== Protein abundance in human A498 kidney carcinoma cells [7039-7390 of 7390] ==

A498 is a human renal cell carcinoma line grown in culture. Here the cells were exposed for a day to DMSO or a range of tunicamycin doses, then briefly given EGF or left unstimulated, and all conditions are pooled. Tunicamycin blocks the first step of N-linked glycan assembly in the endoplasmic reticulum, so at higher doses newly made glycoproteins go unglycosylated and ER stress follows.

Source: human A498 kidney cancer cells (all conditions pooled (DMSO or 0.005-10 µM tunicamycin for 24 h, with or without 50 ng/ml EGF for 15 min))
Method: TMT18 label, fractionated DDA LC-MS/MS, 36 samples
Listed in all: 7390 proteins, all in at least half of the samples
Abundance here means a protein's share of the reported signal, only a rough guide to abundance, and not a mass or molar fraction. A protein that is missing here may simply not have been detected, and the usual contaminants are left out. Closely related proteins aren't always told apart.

KCTD21 (BTB/POZ domain-containing protein KCTD21): 2.4 ppm, detected in 18 of 36; RAF1 (RAF proto-oncogene serine/threonine-protein kinase): 2.4 ppm; DOCK4 (Dedicator of cytokinesis protein 4): 2.3 ppm; MECP2 (Methyl-CpG-binding protein 2): 2.3 ppm, detected in 18 of 36; MTFMT (Methionyl-tRNA formyltransferase, mitochondrial): 2.3 ppm, detected in 18 of 36; AP4E1 (AP-4 complex subunit epsilon-1): 2.3 ppm; YAF2 (YY1-associated factor 2): 2.3 ppm, detected in 18 of 36; HSF4 (Heat shock factor protein 4): 2.3 ppm, detected in 18 of 36; TNIP2 (TNFAIP3-interacting protein 2): 2.3 ppm, detected in 18 of 36; ZFYVE9 (Zinc finger FYVE domain-containing protein 9): 2.3 ppm; ODF2 (Outer dense fiber protein 2): 2.3 ppm, detected in 18 of 36; ANKRD40 (Ankyrin repeat domain-containing protein 40): 2.3 ppm; SLC37A4 (Glucose-6-phosphate exchanger SLC37A4): 2.3 ppm; TTC31 (Tetratricopeptide repeat protein 31): 2.3 ppm.
SCAI (Protein SCAI): 2.3 ppm; ID1 (DNA-binding protein inhibitor ID-1): 2.3 ppm; ZNF628 (Zinc finger protein 628): 2.3 ppm, detected in 18 of 36; FIGNL1 (Fidgetin-like protein 1): 2.3 ppm; CENPQ (Centromere protein Q): 2.3 ppm; RGS20 (Regulator of G-protein signaling 20): 2.3 ppm; NR1H4 (Bile acid receptor): 2.3 ppm, detected in 18 of 36; STARD10 (START domain-containing protein 10): 2.3 ppm, detected in 18 of 36; NAT1 (Arylamine N-acetyltransferase 1): 2.3 ppm, detected in 18 of 36; TICAM1 (TIR domain-containing adapter molecule 1): 2.2 ppm; AFAP1 (Actin filament-associated protein 1): 2.2 ppm; NDUFAF5 (Arginine-hydroxylase NDUFAF5, mitochondrial): 2.2 ppm; POLD4 (DNA polymerase delta subunit 4): 2.2 ppm; SMARCD3 (SWI/SNF-related matrix-associated actin-dependent regulator of chromatin subfamily D member 3): 2.2 ppm.
NFIL3 (Nuclear factor interleukin-3-regulated protein): 2.2 ppm; CTDSP1 (Carboxy-terminal domain RNA polymerase II polypeptide A small phosphatase 1): 2.2 ppm, detected in 18 of 36; BRPF1 (Peregrin): 2.2 ppm; CYP2S1 (Cytochrome P450 2S1): 2.2 ppm; FAM76B (Protein FAM76B): 2.2 ppm, detected in 18 of 36; TCEAL9 (Transcription elongation factor A protein-like 9): 2.2 ppm, detected in 18 of 36; GDE1 (Glycerophosphodiester phosphodiesterase 1): 2.2 ppm; SIK2 (Serine/threonine-protein kinase SIK2): 2.2 ppm; MSC (Musculin): 2.2 ppm; SSH2 (Protein phosphatase Slingshot homolog 2): 2.1 ppm; TCEA2 (Transcription elongation factor A protein 2): 2.1 ppm; PARL (Presenilin-associated rhomboid-like protein, mitochondrial): 2.1 ppm; ZFHX3 (Zinc finger homeobox protein 3): 2.1 ppm; TCTN3 (Tectonic-3): 2.1 ppm.
TASP1 (Threonine aspartase 1): 2.1 ppm, detected in 18 of 36; LRP12 (Low-density lipoprotein receptor-related protein 12): 2.1 ppm; DGCR8 (Microprocessor complex subunit DGCR8): 2.1 ppm, detected in 18 of 36; ATXN7 (Ataxin-7): 2.1 ppm; AMBRA1 (Activating molecule in BECN1-regulated autophagy protein 1): 2.1 ppm; PLA2G4B/JMJD7 (Cytosolic phospholipase A2 beta): 2.1 ppm; DYNC2I2 (Cytoplasmic dynein 2 intermediate chain 2): 2.1 ppm, detected in 18 of 36; FBXW9 (F-box/WD repeat-containing protein 9): 2.1 ppm; EFEMP1 (EGF-containing fibulin-like extracellular matrix protein 1): 2.1 ppm, detected in 18 of 36; SDK1 (Protein sidekick-1): 2.1 ppm, detected in 18 of 36; ADHFE1 (Hydroxyacid-oxoacid transhydrogenase, mitochondrial): 2.1 ppm, detected in 18 of 36; ELFN2 (Protein phosphatase 1 regulatory subunit 29): 2.1 ppm; VCF1 (Protein VCF1): 2.1 ppm; TRAPPC2B/TRAPPC2 (Trafficking protein particle complex subunit 2B): 2 ppm.
LONP2 (Lon protease homolog 2, peroxisomal): 2 ppm, detected in 18 of 36; DOT1L (Histone-lysine N-methyltransferase, H3 lysine-79 specific): 2 ppm; DCLRE1C (Protein artemis): 2 ppm, detected in 18 of 36; ITM2C (Integral membrane protein 2C): 2 ppm; ANKRD11 (Ankyrin repeat domain-containing protein 11): 2 ppm; TSPAN15 (Tetraspanin-15): 2 ppm; MARK1 (Serine/threonine-protein kinase MARK1): 2 ppm, detected in 18 of 36; TTC39C (Tetratricopeptide repeat protein 39C): 2 ppm; GDAP1 (Ganglioside-induced differentiation-associated protein 1): 2 ppm; TGFA (Protransforming growth factor alpha): 2 ppm; INO80B (INO80 complex subunit B): 1.9 ppm; TRMT11 (tRNA (guanine(10)-N(2))-methyltransferase TRMT11): 1.9 ppm, detected in 18 of 36; PLXNB3 (Plexin-B3): 1.9 ppm, detected in 18 of 36; PEX11B (Peroxisomal membrane protein 11B): 1.9 ppm.
NOCT (Nocturnin): 1.9 ppm, detected in 18 of 36; POLG2 (DNA polymerase subunit gamma-2): 1.9 ppm, detected in 18 of 36; TCF3 (Transcription factor E2-alpha): 1.9 ppm; CCP110 (Centriolar coiled-coil protein of 110 kDa): 1.9 ppm, detected in 18 of 36; GPN2 (GPN-loop GTPase 2): 1.9 ppm, detected in 18 of 36; ZNF250 (Zinc finger protein 250): 1.9 ppm, detected in 18 of 36; ARHGAP22 (Rho GTPase-activating protein 22): 1.9 ppm, detected in 18 of 36; RADX (RPA-related protein RADX): 1.9 ppm, detected in 18 of 36; RAVER2 (Ribonucleoprotein PTB-binding 2): 1.9 ppm; AMACR (Alpha-methylacyl-CoA racemase): 1.9 ppm; PDE7A/PDE7B (High affinity 3',5'-cyclic-AMP phosphodiesterase 7A): 1.9 ppm, detected in 18 of 36; RILP (Rab-interacting lysosomal protein): 1.9 ppm; KIAA1586 (E3 SUMO-protein ligase KIAA1586): 1.9 ppm, detected in 18 of 36; TDRD9 (ATP-dependent RNA helicase TDRD9): 1.9 ppm.
ADAT1 (tRNA-specific adenosine deaminase 1): 1.9 ppm; MCM8 (DNA helicase MCM8): 1.9 ppm, detected in 18 of 36; SNAPC5 (snRNA-activating protein complex subunit 5): 1.9 ppm; PIP5K1C (Phosphatidylinositol 4-phosphate 5-kinase type-1 gamma): 1.9 ppm; CHD6 (Chromodomain-helicase-DNA-binding protein 6): 1.9 ppm, detected in 18 of 36; MTFP1 (Mitochondrial fission process protein 1): 1.9 ppm, detected in 18 of 36; GTF2A2/ANKRD11 (Transcription initiation factor IIA subunit 2): 1.8 ppm, detected in 18 of 36; DYNLT2B (Dynein light chain Tctex-type protein 2B): 1.8 ppm, detected in 18 of 36; WEE1 (Wee1-like protein kinase): 1.8 ppm, detected in 18 of 36; SENP7 (Sentrin-specific protease 7): 1.8 ppm; CEP43 (Centrosomal protein 43): 1.8 ppm, detected in 18 of 36; BICRA (BRD4-interacting chromatin-remodeling complex-associated protein): 1.8 ppm; RGS12 (Regulator of G-protein signaling 12): 1.8 ppm, detected in 18 of 36; SGSM3 (Small G protein signaling modulator 3): 1.8 ppm.
LSM11 (U7 snRNA-associated Sm-like protein LSm11): 1.8 ppm; ZNF654 (Zinc finger protein 654): 1.8 ppm, detected in 18 of 36; RNPEPL1 (Aminopeptidase RNPEPL1): 1.8 ppm; MDFIC (MyoD family inhibitor domain-containing protein): 1.8 ppm; ORC1 (Origin recognition complex subunit 1): 1.8 ppm; BARD1 (BRCA1-associated RING domain protein 1): 1.8 ppm; NHLRC3 (NHL repeat-containing protein 3): 1.8 ppm; KANSL1 (KAT8 regulatory NSL complex subunit 1): 1.8 ppm; JAG1 (Protein jagged-1): 1.8 ppm; MED31 (Mediator of RNA polymerase II transcription subunit 31): 1.8 ppm, detected in 18 of 36; SNAPC1 (snRNA-activating protein complex subunit 1): 1.8 ppm, detected in 18 of 36; TRAF4 (TNF receptor-associated factor 4): 1.8 ppm; KIAA1328 (Protein hinderin): 1.8 ppm, detected in 18 of 36; TUBE1 (Tubulin epsilon chain): 1.7 ppm, detected in 18 of 36.
PRR11 (Proline-rich protein 11): 1.7 ppm, detected in 18 of 36; PPP1R13B (Apoptosis-stimulating of p53 protein 1): 1.7 ppm, detected in 18 of 36; ZFP90 (Zinc finger protein 90 homolog): 1.7 ppm; OGFRL1 (Opioid growth factor receptor-like protein 1): 1.7 ppm; TUB (Tubby protein homolog): 1.7 ppm; SLC9A8 (Sodium/hydrogen exchanger 8): 1.7 ppm; SNX15 (Sorting nexin-15): 1.7 ppm, detected in 18 of 36; PHF1 (PHD finger protein 1): 1.7 ppm; TANGO2 (Transport and Golgi organization protein 2 homolog): 1.7 ppm; ZNF580 (Zinc finger protein 580): 1.7 ppm, detected in 18 of 36; SERGEF (Secretion-regulating guanine nucleotide exchange factor): 1.7 ppm; PRMT2 (Protein arginine N-methyltransferase 2): 1.7 ppm; SELENOT (Thioredoxin reductase-like selenoprotein T): 1.7 ppm; E4F1 (Transcription factor E4F1): 1.7 ppm, detected in 18 of 36.
KLHL26 (Kelch-like protein 26): 1.7 ppm; PTPRS (Receptor-type tyrosine-protein phosphatase S): 1.7 ppm; BCL9 (B-cell CLL/lymphoma 9 protein): 1.7 ppm, detected in 18 of 36; RFX7 (DNA-binding protein RFX7): 1.6 ppm, detected in 18 of 36; TGDS (dTDP-D-glucose 4,6-dehydratase): 1.6 ppm, detected in 18 of 36; ZNF672 (Zinc finger protein 672): 1.6 ppm, detected in 18 of 36; MCUB (Calcium uniporter regulatory subunit MCUb, mitochondrial): 1.6 ppm; ARFGEF3 (Brefeldin A-inhibited guanine nucleotide-exchange protein 3): 1.6 ppm, detected in 18 of 36; TLCD4 (TLC domain-containing protein 4): 1.6 ppm; PRR14L (Protein PRR14L): 1.6 ppm, detected in 18 of 36; DTWD1 (tRNA-uridine aminocarboxypropyltransferase 1): 1.6 ppm, detected in 18 of 36; LURAP1L (Leucine rich adaptor protein 1-like): 1.6 ppm; TMEM181 (Transmembrane protein 181): 1.6 ppm, detected in 18 of 36; C2orf76 (UPF0538 protein C2orf76): 1.6 ppm, detected in 18 of 36.
PPP3CB (Serine/threonine-protein phosphatase 2B catalytic subunit beta isoform): 1.6 ppm, detected in 18 of 36; UGT8 (2-hydroxyacylsphingosine 1-beta-galactosyltransferase): 1.6 ppm, detected in 18 of 36; POLR3K (DNA-directed RNA polymerase III subunit RPC10): 1.6 ppm; PIK3C2B (Phosphatidylinositol 4-phosphate 3-kinase C2 domain-containing subunit beta): 1.6 ppm; CDK8 (Cyclin-dependent kinase 8): 1.5 ppm, detected in 18 of 36; LIN52 (Protein lin-52 homolog): 1.5 ppm, detected in 18 of 36; RPP25 (Ribonuclease P protein subunit p25): 1.5 ppm, detected in 18 of 36; TNFRSF10D (Tumor necrosis factor receptor superfamily member 10D): 1.5 ppm; SFMBT1 (Scm-like with four MBT domains protein 1): 1.5 ppm, detected in 18 of 36; EXOC6 (Exocyst complex component 6): 1.5 ppm, detected in 18 of 36; GPBP1 (Vasculin): 1.5 ppm; TMEM222 (Transmembrane protein 222): 1.5 ppm, detected in 18 of 36; CCND3 (G1/S-specific cyclin-D3): 1.5 ppm, detected in 18 of 36; KDM4C (Lysine-specific demethylase 4C): 1.5 ppm, detected in 18 of 36.
BLOC1S6 (Biogenesis of lysosome-related organelles complex 1 subunit 6): 1.5 ppm, detected in 18 of 36; ABCA2 (ATP-binding cassette sub-family A member 2): 1.5 ppm; ZBTB45 (Zinc finger and BTB domain-containing protein 45): 1.5 ppm; DES (Desmin): 1.5 ppm, detected in 18 of 36; UNG (Uracil-DNA glycosylase): 1.5 ppm, detected in 18 of 36; EYA3 (Protein phosphatase EYA3): 1.5 ppm; MINDY4 (Probable ubiquitin carboxyl-terminal hydrolase MINDY-4): 1.5 ppm; PRR5 (Proline-rich protein 5): 1.5 ppm; USP12 (Ubiquitin carboxyl-terminal hydrolase 12): 1.4 ppm, detected in 18 of 36; VPS54 (Vacuolar protein sorting-associated protein 54): 1.4 ppm; METTL9 (Protein-L-histidine N-pros-methyltransferase): 1.4 ppm, detected in 18 of 36; TIMM17B (Mitochondrial import inner membrane translocase subunit Tim17-B): 1.4 ppm, detected in 18 of 36; KLHDC2 (Kelch domain-containing protein 2): 1.4 ppm, detected in 18 of 36; FUT11 (GDP-fucose protein O-fucosyltransferase 4): 1.4 ppm.
DENND3 (DENN domain-containing protein 3): 1.4 ppm; ESRRA (Steroid hormone receptor ERR1): 1.4 ppm; CHAC2 (Glutathione-specific gamma-glutamylcyclotransferase 2): 1.4 ppm; ATG2B (Autophagy-related protein 2 homolog B): 1.4 ppm, detected in 18 of 36; DET1 (DET1 homolog): 1.4 ppm, detected in 18 of 36; SLC43A2 (Large neutral amino acids transporter small subunit 4): 1.4 ppm, detected in 18 of 36; GALNT11 (Polypeptide N-acetylgalactosaminyltransferase 11): 1.4 ppm, detected in 18 of 36; ALKBH4 (Alpha-ketoglutarate-dependent dioxygenase alkB homolog 4): 1.4 ppm, detected in 18 of 36; TUSC3 (Dolichyl-diphosphooligosaccharide--protein glycosyltransferase subunit TUSC3): 1.4 ppm, detected in 18 of 36; FZD7/FZD2/FZD1 (Frizzled-7): 1.4 ppm, detected in 18 of 36; KIAA0753 (Protein moonraker): 1.4 ppm; CXCR4 (C-X-C chemokine receptor type 4): 1.4 ppm, detected in 18 of 36; ZNF32 (Zinc finger protein 32): 1.4 ppm, detected in 18 of 36; ADGRG2 (Adhesion G-protein coupled receptor G2): 1.4 ppm.
MFSD9 (Major facilitator superfamily domain-containing protein 9): 1.3 ppm; C5orf24 (UPF0461 protein C5orf24): 1.3 ppm, detected in 18 of 36; DALRD3 (DALR anticodon-binding domain-containing protein 3): 1.3 ppm, detected in 18 of 36; USP30 (Ubiquitin carboxyl-terminal hydrolase 30): 1.3 ppm, detected in 18 of 36; ATF6 (Cyclic AMP-dependent transcription factor ATF-6 alpha): 1.3 ppm; SMAD1 (Mothers against decapentaplegic homolog 1): 1.3 ppm, detected in 18 of 36; FAM199X (Protein FAM199X): 1.3 ppm; ARMC5 (Armadillo repeat-containing protein 5): 1.3 ppm; SNRNP35 (U11/U12 small nuclear ribonucleoprotein 35 kDa protein): 1.3 ppm; SALL1/SALL3 (Sal-like protein 1): 1.3 ppm, detected in 18 of 36; MRFAP1 (MORF4 family-associated protein 1): 1.3 ppm; FASTKD1 (FAST kinase domain-containing protein 1, mitochondrial): 1.3 ppm; PLCB1 (1-phosphatidylinositol 4,5-bisphosphate phosphodiesterase beta-1): 1.3 ppm; DUS4L (tRNA-dihydrouridine(20a/20b) synthase [NAD(P)+]-like): 1.3 ppm, detected in 18 of 36.
TFPT (TCF3 fusion partner): 1.3 ppm, detected in 18 of 36; MTG2 (Mitochondrial ribosome-associated GTPase 2): 1.3 ppm, detected in 18 of 36; RNF220 (E3 ubiquitin-protein ligase RNF220): 1.3 ppm, detected in 18 of 36; MFHAS1 (Malignant fibrous histiocytoma-amplified sequence 1): 1.3 ppm, detected in 18 of 36; ERF (ETS domain-containing transcription factor ERF): 1.3 ppm, detected in 18 of 36; XYLB (Xylulose kinase): 1.3 ppm; ARL5B/ARL5A (ADP-ribosylation factor-like protein 5B): 1.2 ppm, detected in 18 of 36; SKA2 (Spindle and kinetochore-associated protein 2): 1.2 ppm, detected in 18 of 36; ZNF524 (Zinc finger protein 524): 1.2 ppm, detected in 18 of 36; MT-CO1 (Cytochrome c oxidase subunit 1): 1.2 ppm, detected in 18 of 36; LMBR1 (Limb region 1 protein homolog): 1.2 ppm, detected in 18 of 36; NPHP1 (Nephrocystin-1): 1.2 ppm, detected in 18 of 36; SELENOI (Ethanolaminephosphotransferase 1): 1.2 ppm, detected in 18 of 36; HPDL (4-hydroxyphenylpyruvate dioxygenase-like protein): 1.2 ppm, detected in 18 of 36.
FRMD4B (FERM domain-containing protein 4B): 1.2 ppm; MPP2 (MAGUK p55 subfamily member 2): 1.2 ppm, detected in 18 of 36; PHF8 (Histone lysine demethylase PHF8): 1.2 ppm; ZNF428 (Zinc finger protein 428): 1.2 ppm; RMI2 (RecQ-mediated genome instability protein 2): 1.2 ppm, detected in 18 of 36; ASXL2 (Putative Polycomb group protein ASXL2): 1.2 ppm, detected in 18 of 36; EEF1AKMT2 (EEF1A lysine methyltransferase 2): 1.2 ppm; RGPD8 (RANBP2-like and GRIP domain-containing protein 8): 1.2 ppm, detected in 18 of 36; VPS9D1 (VPS9 domain-containing protein 1): 1.1 ppm; VAMP2 (Vesicle-associated membrane protein 2): 1.1 ppm; MAST4 (Microtubule-associated serine/threonine-protein kinase 4): 1.1 ppm, detected in 18 of 36; TTL (Tubulin--tyrosine ligase): 1.1 ppm; SP140L (Nuclear body protein SP140-like protein): 1.1 ppm, detected in 18 of 36; SREBF1 (Sterol regulatory element-binding protein 1): 1.1 ppm, detected in 18 of 36.
RAB42 (Ras-related protein Rab-42): 1.1 ppm, detected in 18 of 36; ARHGEF16 (Rho guanine nucleotide exchange factor 16): 1.1 ppm, detected in 18 of 36; SIAH1/SIAH2 (E3 ubiquitin-protein ligase SIAH1): 1.1 ppm, detected in 18 of 36; IGSF3 (Immunoglobulin superfamily member 3): 1.1 ppm; SPPL3 (Signal peptide peptidase-like 3): 1.1 ppm, detected in 18 of 36; SIAE (Sialate O-acetylesterase): 1.1 ppm, detected in 18 of 36; HTRA1 (Serine protease HTRA1): 1.1 ppm; ETV3 (ETS translocation variant 3): 1.1 ppm; TMEM92 (Transmembrane protein 92): 1.1 ppm, detected in 18 of 36; REPS2 (RalBP1-associated Eps domain-containing protein 2): 1.1 ppm; AP1AR (AP-1 complex-associated regulatory protein): 1.1 ppm, detected in 18 of 36; POLR1H (DNA-directed RNA polymerase I subunit RPA12): 1 ppm, detected in 18 of 36; MMS22L (Protein MMS22-like): 1 ppm, detected in 18 of 36; RAD51D (DNA repair protein RAD51 homolog 4): 1 ppm, detected in 18 of 36.
CEP20 (Centrosomal protein 20): 1 ppm, detected in 18 of 36; ACAD8 (Isobutyryl-CoA dehydrogenase, mitochondrial): 1 ppm, detected in 18 of 36; VPS35L (VPS35 endosomal protein-sorting factor-like): 1 ppm, detected in 18 of 36; LDHD (Probable D-lactate dehydrogenase, mitochondrial): 1 ppm, detected in 18 of 36; GPR39 (G-protein coupled receptor 39): 1 ppm, detected in 18 of 36; PDP2 ([Pyruvate dehydrogenase [acetyl-transferring]]-phosphatase 2, mitochondrial): 1 ppm, detected in 18 of 36; PLEKHA4 (Pleckstrin homology domain-containing family A member 4): 1 ppm, detected in 18 of 36; CTDSPL/CTDSP1 (CTD small phosphatase-like protein): 0.99 ppm, detected in 18 of 36; GNPTAB (N-acetylglucosamine-1-phosphotransferase subunits alpha/beta): 0.97 ppm, detected in 18 of 36; CLUAP1 (Clusterin-associated protein 1): 0.97 ppm, detected in 18 of 36; KNL1 (Outer kinetochore KNL1 complex subunit KNL1): 0.96 ppm; INO80E (INO80 complex subunit E): 0.96 ppm, detected in 18 of 36; CEBPD (CCAAT/enhancer-binding protein delta): 0.96 ppm, detected in 18 of 36; PDE2A (cGMP-dependent 3',5'-cyclic phosphodiesterase): 0.95 ppm, detected in 18 of 36.
CPLANE1 (Ciliogenesis and planar polarity effector 1): 0.93 ppm, detected in 18 of 36; CXXC5 (CXXC-type zinc finger protein 5): 0.93 ppm, detected in 18 of 36; ZBED6 (Zinc finger BED domain-containing protein 6): 0.92 ppm, detected in 18 of 36; BRSK1 (Serine/threonine-protein kinase BRSK1): 0.92 ppm, detected in 18 of 36; SIRT7 (NAD-dependent protein deacetylase sirtuin-7): 0.92 ppm, detected in 18 of 36; DKK3 (Dickkopf-related protein 3): 0.91 ppm, detected in 18 of 36; TBC1D20 (TBC1 domain family member 20): 0.88 ppm, detected in 18 of 36; ALG10B/ALG10 (Dol-P-Glc:Glc(2)Man(9)GlcNAc(2)-PP-Dol alpha-1,2-glucosyltransferase): 0.87 ppm, detected in 18 of 36; ARSL (Arylsulfatase L): 0.87 ppm, detected in 18 of 36; RHBDD3 (Rhomboid domain-containing protein 3): 0.87 ppm, detected in 18 of 36; BHLHA15 (Class A basic helix-loop-helix protein 15): 0.87 ppm, detected in 18 of 36; CTDNEP1 (CTD nuclear envelope phosphatase 1): 0.87 ppm, detected in 18 of 36; PLXNB1 (Plexin-B1): 0.87 ppm, detected in 18 of 36; GAS2L3 (GAS2-like protein 3): 0.86 ppm, detected in 18 of 36.
RC3H2 (Roquin-2): 0.86 ppm, detected in 18 of 36; SLC12A8 (Solute carrier family 12 member 8): 0.86 ppm, detected in 18 of 36; UTY/KDM6A (Histone demethylase UTY): 0.86 ppm, detected in 18 of 36; SHPRH (E3 ubiquitin-protein ligase SHPRH): 0.85 ppm, detected in 18 of 36; BTN3A2/BTN3A3/BTN3A1 (Butyrophilin subfamily 3 member A2): 0.84 ppm, detected in 18 of 36; CNEP1R1 (Nuclear envelope phosphatase-regulatory subunit 1): 0.84 ppm, detected in 18 of 36; CLEC2B (C-type lectin domain family 2 member B): 0.84 ppm, detected in 18 of 36; EDRF1 (Erythroid differentiation-related factor 1): 0.84 ppm, detected in 18 of 36; ALPK2 (Alpha-protein kinase 2): 0.84 ppm, detected in 18 of 36; ZNF552/ZNF586 (Zinc finger protein 552): 0.83 ppm, detected in 18 of 36; TMEM223 (Transmembrane protein 223): 0.83 ppm, detected in 18 of 36; CSPP1 (Centrosome and spindle pole-associated protein 1): 0.82 ppm, detected in 18 of 36; WDTC1 (WD and tetratricopeptide repeats protein 1): 0.81 ppm, detected in 18 of 36; TNFRSF11A (Tumor necrosis factor receptor superfamily member 11A): 0.81 ppm, detected in 18 of 36.
ASPHD1 (Aspartate beta-hydroxylase domain-containing protein 1): 0.8 ppm, detected in 18 of 36; TEPSIN (AP-4 complex accessory subunit Tepsin): 0.78 ppm, detected in 18 of 36; PDSS2 (All trans-polyprenyl-diphosphate synthase PDSS2): 0.77 ppm, detected in 18 of 36; CD320 (CD320 antigen): 0.77 ppm; CYSTM1 (Cysteine-rich and transmembrane domain-containing protein 1): 0.76 ppm, detected in 18 of 36; CHCHD7 (Coiled-coil-helix-coiled-coil-helix domain-containing protein 7): 0.75 ppm, detected in 18 of 36; ORMDL2/ORMDL1 (ORM1-like protein 2): 0.75 ppm, detected in 18 of 36; ZHX1-C8orf76/C8orf76 (Zinc fingers and homeoboxes protein 1, isoform 2): 0.75 ppm, detected in 18 of 36; SENP8 (Sentrin-specific protease 8): 0.75 ppm, detected in 18 of 36; BBS4 (BBSome complex member BBS4): 0.73 ppm, detected in 18 of 36; ZRSR2/ZRSR2P1 (U2 small nuclear ribonucleoprotein auxiliary factor 35 kDa subunit-related protein 2): 0.73 ppm, detected in 18 of 36; NUP210 (Nuclear pore membrane glycoprotein 210): 0.72 ppm, detected in 18 of 36; DHRS13 (Dehydrogenase/reductase SDR family member 13): 0.7 ppm, detected in 18 of 36; TBPL1 (TATA box-binding protein-like 1): 0.69 ppm, detected in 18 of 36.
SNX21 (Sorting nexin-21): 0.68 ppm; CACNB3 (Voltage-dependent L-type calcium channel subunit beta-3): 0.66 ppm, detected in 18 of 36; LHX1/LHX5 (LIM/homeobox protein Lhx1): 0.64 ppm, detected in 18 of 36; CTU1 (Cytoplasmic tRNA 2-thiolation protein 1): 0.64 ppm, detected in 18 of 36; PKIG (cAMP-dependent protein kinase inhibitor gamma): 0.62 ppm; TCP11L2 (T-complex protein 11-like protein 2): 0.61 ppm; PPP1R35 (Protein phosphatase 1 regulatory subunit 35): 0.6 ppm, detected in 18 of 36; NCOA6 (Nuclear receptor coactivator 6): 0.6 ppm, detected in 18 of 36; PAOX (Peroxisomal N(1)-acetyl-spermine/spermidine oxidase): 0.6 ppm, detected in 18 of 36; SCYL3 (Protein-associating with the carboxyl-terminal domain of ezrin): 0.59 ppm; MAP3K1 (Mitogen-activated protein kinase kinase kinase 1): 0.59 ppm, detected in 18 of 36; ZNF131 (Zinc finger protein 131): 0.59 ppm, detected in 18 of 36; LMBRD2 (G-protein coupled receptor-associated protein LMBRD2): 0.59 ppm, detected in 18 of 36; RAP1GAP2/RAP1GAP (Rap1 GTPase-activating protein 2): 0.58 ppm, detected in 18 of 36.
DUSP9 (Dual specificity protein phosphatase 9): 0.57 ppm; B4GAT1 (Beta-1,4-glucuronyltransferase 1): 0.57 ppm, detected in 18 of 36; CYP1B1 (Cytochrome P450 1B1): 0.57 ppm; LETMD1 (LETM1 domain-containing protein 1): 0.56 ppm, detected in 18 of 36; HERC5 (E3 ISG15--protein ligase HERC5): 0.56 ppm, detected in 18 of 36; NADK (NAD kinase): 0.56 ppm, detected in 18 of 36; CBFA2T2/RUNX1T1/CBFA2T3 (Protein CBFA2T2): 0.55 ppm, detected in 18 of 36; AGGF1 (Angiogenic factor with G patch and FHA domains 1): 0.54 ppm, detected in 18 of 36; ZBTB33 (Transcriptional regulator Kaiso): 0.54 ppm, detected in 18 of 36; PTK6 (Protein-tyrosine kinase 6): 0.53 ppm, detected in 18 of 36; DNAJC16 (DnaJ homolog subfamily C member 16): 0.52 ppm, detected in 18 of 36; SH2D5 (SH2 domain-containing protein 5): 0.51 ppm, detected in 18 of 36; GLIS3 (Zinc finger protein GLIS3): 0.5 ppm, detected in 18 of 36; EEF2KMT/FAM86C1P/FAM86B1/… (Protein-lysine N-methyltransferase EEF2KMT): 0.49 ppm, detected in 18 of 36.
ITPKA (Inositol-trisphosphate 3-kinase A): 0.48 ppm, detected in 18 of 36; TMEM161B (Transmembrane protein 161B): 0.47 ppm, detected in 18 of 36; TNIP3 (TNFAIP3-interacting protein 3): 0.44 ppm, detected in 18 of 36; APBA3 (Amyloid-beta A4 precursor protein-binding family A member 3): 0.43 ppm, detected in 18 of 36; CPLX1/CPLX2 (Complexin-1): 0.42 ppm, detected in 18 of 36; SHQ1 (Protein SHQ1 homolog): 0.4 ppm, detected in 18 of 36; IPP (Actin-binding protein IPP): 0.4 ppm, detected in 18 of 36; HAGHL (Hydroxyacylglutathione hydrolase-like protein): 0.4 ppm, detected in 18 of 36; FAM110B (Protein FAM110B): 0.39 ppm, detected in 18 of 36; CPS1 (Carbamoyl-phosphate synthase [ammonia], mitochondrial): 0.38 ppm, detected in 18 of 36; EGFL7 (Epidermal growth factor-like protein 7): 0.37 ppm; METTL17 (Ribosome assembly protein METTL17, mitochondrial): 0.36 ppm, detected in 18 of 36; SLC52A2 (Solute carrier family 52, riboflavin transporter, member 2): 0.35 ppm, detected in 18 of 36; MEIS2/MEIS1 (Homeobox protein Meis2): 0.35 ppm, detected in 18 of 36.
EVA1B (Protein eva-1 homolog B): 0.31 ppm, detected in 18 of 36; CYREN (Cell cycle regulator of non-homologous end joining): 0.31 ppm, detected in 18 of 36; SYTL4 (Synaptotagmin-like protein 4): 0.28 ppm, detected in 18 of 36; HECW2 (E3 ubiquitin-protein ligase HECW2): 0.23 ppm, detected in 18 of 36; ICMT (Protein-S-isoprenylcysteine O-methyltransferase): 0.23 ppm, detected in 18 of 36; COA1 (Cytochrome c oxidase assembly factor 1 homolog): 0.22 ppm, detected in 18 of 36; ZNF277 (Zinc finger protein 277): 0.22 ppm, detected in 18 of 36; ABCA13 (ATP-binding cassette sub-family A member 13): 0.22 ppm, detected in 18 of 36; PLCD1 (1-phosphatidylinositol 4,5-bisphosphate phosphodiesterase delta-1): 0.19 ppm, detected in 18 of 36; TBCEL (Tubulin-specific chaperone cofactor E-like protein): 0.19 ppm, detected in 18 of 36; FBXW5 (F-box/WD repeat-containing protein 5): 0.17 ppm, detected in 18 of 36; SUOX (Sulfite oxidase, mitochondrial): 0.15 ppm, detected in 18 of 36; ADCY3 (Adenylate cyclase type 3): 0.11 ppm, detected in 18 of 36; EEF1AKMT4/EEF1AKMT4-ECE2 (EEF1A lysine methyltransferase 4): 0.061 ppm, detected in 18 of 36.
MFSD1 (Lysosomal dipeptide transporter MFSD1): 0.042 ppm, detected in 18 of 36; MAD2L1BP (MAD2L1-binding protein): 0.02 ppm, detected in 18 of 36.